**SP_1572 non-heme iron-containing ferritin in Streptococcus pneumoniae**

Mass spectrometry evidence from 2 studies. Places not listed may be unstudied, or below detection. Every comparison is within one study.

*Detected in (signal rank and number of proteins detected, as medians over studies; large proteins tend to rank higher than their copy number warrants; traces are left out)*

- cultured cells | rank 350 of 1100 (2 studies, 200 to 500)

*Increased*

- Streptococcus pneumoniae strain BHN100 cultured to exponential phase; in vivo-mimicking metal medium (IVM-CDM) vs standard CDM: 17x (n=3)
- Streptococcus pneumoniae strain BHN418 cultured to exponential phase; in vivo-mimicking metal medium (IVM-CDM) vs standard CDM: 17x (n=3)